## Derlin (Der-2) in Drosophila melanogaster

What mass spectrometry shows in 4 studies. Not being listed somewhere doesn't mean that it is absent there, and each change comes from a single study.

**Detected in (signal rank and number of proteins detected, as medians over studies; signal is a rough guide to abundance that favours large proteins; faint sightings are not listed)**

- S2R+ cells: rank 2800 of 4300 (1 study)
- testis: rank 3200 of 5700 (1 study)

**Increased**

- heterozygous dilp1 mutation vs mtDNA mutator alone [whole third instar Drosophila melanogaster larvae]: 2.1x (n=4)

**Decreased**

- P. entomophila infection (6 h) vs uninfected [dissected guts of adult male Drosophila melanogaster]: 1.6x (n=5)
- P. entomophila infection (16 h) vs uninfected [dissected guts of adult male Drosophila melanogaster]: 2x (n=5)
- P. entomophila infection (16 h) vs uninfected [dissected guts of adult female Drosophila melanogaster]: 2.1x (n=5)